== Arabidopsis thaliana Serine acetyltransferase 5 (SAT5) ==

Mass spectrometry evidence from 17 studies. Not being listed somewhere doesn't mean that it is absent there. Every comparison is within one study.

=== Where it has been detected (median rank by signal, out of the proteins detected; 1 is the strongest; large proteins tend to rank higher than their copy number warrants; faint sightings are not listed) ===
- root; rank 2000 of 6600 (5 studies, 1600 to 3600)
- seedling; rank 2600 of 6000 (4 studies, 1600 to 3200)
- cell suspension culture; rank 2700 of 4800 (1 study)
- cultured cells; rank 3300 of 5100 (2 studies, 2100 to 4500)
- whole plant; rank 4600 of 8500 (2 studies, 3700 to 5500)

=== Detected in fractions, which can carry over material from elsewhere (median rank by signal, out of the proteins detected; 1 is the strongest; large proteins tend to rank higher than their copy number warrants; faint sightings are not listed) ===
- cell suspension culture, soluble fraction; rank 1400 of 6000 (1 study)

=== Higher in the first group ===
- imbibed (48 h) vs freshly harvested seeds, polysomal fraction — seeds of Arabidopsis thaliana accession Col-0 — 4.4x (n=3)
- imbibed (48 h) vs after-ripened seeds, monosomal fraction — seeds of Arabidopsis thaliana accession Cvi-0 — 2.8x (n=3)
- 150 mM NaCl for 2 days vs untreated, in Col-0 — seedlings of Arabidopsis thaliana Col-0 — 2.7x (n=3)

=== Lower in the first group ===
- Cvi-0 vs Col-0, imbibed seeds, polysomal fraction — seeds of Arabidopsis thaliana accession Cvi-0 vs seeds of Arabidopsis thaliana accession Col-0 — 3.1x (n=3)
- carbon starvation vs control with carbon, in atg7 knockout — Arabidopsis thaliana plants — 1.7x (n=4)
- carbon starvation vs control with carbon, in atg8 nine-gene mutant — Arabidopsis thaliana plants — 1.7x (n=4)